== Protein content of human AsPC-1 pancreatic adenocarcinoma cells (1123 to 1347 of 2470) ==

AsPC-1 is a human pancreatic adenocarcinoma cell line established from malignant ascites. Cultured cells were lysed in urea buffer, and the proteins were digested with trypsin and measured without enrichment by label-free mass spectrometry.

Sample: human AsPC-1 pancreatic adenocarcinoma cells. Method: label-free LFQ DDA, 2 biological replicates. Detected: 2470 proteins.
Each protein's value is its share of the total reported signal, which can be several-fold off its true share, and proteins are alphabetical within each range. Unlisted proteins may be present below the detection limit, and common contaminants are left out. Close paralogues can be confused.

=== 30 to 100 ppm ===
ACAA1; ACADS; ACBD5; ACO1; ACOT1/ACOT2; ACOT13; ADD3; ADSL; AHCYL1; AKR1C2; ALPG; AP1G1; AP2A2; AP2M1.
AP3B1; APP; ARHGAP18; ATOX1; ATP5MG; ATP5MK; ATP6V1B2; ATXN10; BAG6; BCLAF1; BRIX1; BROX; BTF3; CD47.
CD82; CDKN2AIP; CDV3; CELF1; CGN; COPE; COPS4; COQ6; CPNE1; CPSF6; CPT2; CRYL1; CSDE1; CSTF2.
CYCS; DBI; DCPS; DCTD; DCTN1; DDX18; DDX27; DDX46; DENR; DPP9; DRG1; ECI2; EEA1; EFNB1.
EIF1AX/EIF1AY; EIF3J; EPS8L3; FABP3; FAF2; FAHD1; FAM114A1; FBLIM1; FIS1; FKBP2; FKBP3; G3BP2; GALNT7; GET3.
GNS; GORASP2; H1-5; HAGH; HGS; HK1; HMGA2; HMOX2; HUWE1; ILK; IVD; JPT1; KGD4; LACTB2.
LAMTOR1; LAMTOR2; LBR; LETM1; LGMN; LIMS1; LIN7C; LPP; LRBA; LSM2; LSM8; LYPLA2; MCM3; MCM5.
MCM7; MCTS1; MESD; MET; METAP1; MGST1; MIX23; MRE11; MRPL15; MTAP; MTHFD1L; MTREX; MUC13; MYO6.
NAA15; NDUFA8; NHERF2; NHP2; NIT1; NME3; NOLC1; NOMO2/NOMO3; NT5C2; NUDCD1; NUDT4; NUP155; NUP98; OGFR.
OPA1; PABPN1/BCL2L2; PAIP1; PAPSS2; PBDC1; PFDN5; PHF5A; PHF6; PICALM; PLAUR; PLBD1; PLOD3; PLPBP; PLXNB2.
PMPCB; PNPO; POFUT1; PPIH; PPP1CB; PPP1R12A; PPP1R14B; PRKAA1; PRKRA; PRPF40A; PRPF6; PSMB8; PSMD10; PSMD14.
PSMD5; PSMD6; PSMD7; PSPC1; PTER; PTPN1; PYCR2; RAB11FIP1; RAB1B; RAB21; RBM4; RBM8A; RECQL; RER1.
RMDN1; RNF213; RPA1; RPL29; RPRD1B; RPS23; RUFY1; SAE1; SAR1A; SCFD1; SDCBP; SEC22B; SEC61A1; SERPINE2.
SETX; SF3B5; SLC30A1; SMARCA5; SMU1; SNX8; SOD2; SPATS2L; SRM; SRSF9; SSR1; STAT1; STAT6; STT3A.
STX7; STXBP2; SUMF2; SUPT16H; TAF15; TBL2; TCIRG1; TECR; THBS1; TIMM9; TMT1B; TMX1; TNKS1BP1; TOLLIP.
TOMM22; TOP1; TOR1AIP1; TPM2; TPP2; TSPAN6; UCHL3; UQCRQ; VAPB; VBP1; XPO7; YAP1; YARS2; ZC3HAV1.
ZFR.